# Plasmodium falciparum U6 snRNA-associated Sm-like protein LSm1 (LSM1)

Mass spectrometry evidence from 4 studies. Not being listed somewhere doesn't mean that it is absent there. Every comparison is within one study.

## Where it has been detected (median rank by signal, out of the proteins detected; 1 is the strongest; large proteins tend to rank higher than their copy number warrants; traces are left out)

  asexual blood stage (Plasmodium falciparum with Homo sapiens) — rank 1300 of 5900 (1 study)
  cultured cells — rank 1400 of 3800 (2 studies, 1100 to 1800)
  gametocytes — rank 1600 of 4300 (1 study)
  ookinetes — rank 920 of 1400 (1 study)

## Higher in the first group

  GID2 knockout vs wild type, in Plasmodium falciparum parasites in cultured human red blood cells, whole cell lysate: 1.7× (n=5)